Macaca mulatta Myosin-10 (MYH10)

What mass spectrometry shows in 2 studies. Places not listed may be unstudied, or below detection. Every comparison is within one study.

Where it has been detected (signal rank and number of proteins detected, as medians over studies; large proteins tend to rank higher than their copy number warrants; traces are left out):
- aortic arch: no. 40 of 4800 (1 study)
- carotid artery: no. 56 of 4500 (1 study)
- femoral vein: no. 180 of 3300 (1 study)
- lung: no. 270 of 6200 (1 study)
- femoral artery: no. 260 of 3500 (1 study)
- uterus: no. 380 of 4800 (1 study)
- ovary: no. 430 of 4400 (1 study)
- adrenal gland: no. 590 of 7100 (1 study)
- kidney: no. 560 of 5900 (1 study)
- entorhinal cortex: no. 270 of 1300 (1 study)
- fallopian tube: no. 660 of 6400 (1 study)
- hippocampus: no. 640 of 5800 (1 study)
- frontal pole: no. 700 of 6000 (1 study)
- supramarginal gyrus: no. 840 of 6200 (1 study)
- superior temporal gyrus: no. 870 of 6000 (1 study)
- dorsolateral prefrontal cortex: no. 380 of 1100 (1 study)
- pituitary gland: no. 1000 of 7200 (1 study)
- hypothalamus: no. 1000 of 6100 (1 study)
- stomach: no. 1200 of 6600 (1 study)
- spleen: no. 1200 of 6400 (1 study)
- pancreas: no. 1100 of 5300 (1 study)
- cecum: no. 1600 of 6500 (1 study)
- liver: no. 1600 of 4900 (1 study)
- skin of back: no. 1800 of 5300 (1 study)
- thyroid gland: no. 1800 of 5000 (1 study)
- ileocecum: no. 2200 of 5300 (1 study)
- thymus: no. 2600 of 6800 (1 study)
- duodenum: no. 2800 of 5900 (1 study)
- facial skin: no. 2200 of 3400 (1 study)
- heart: no. 2300 of 3300 (1 study)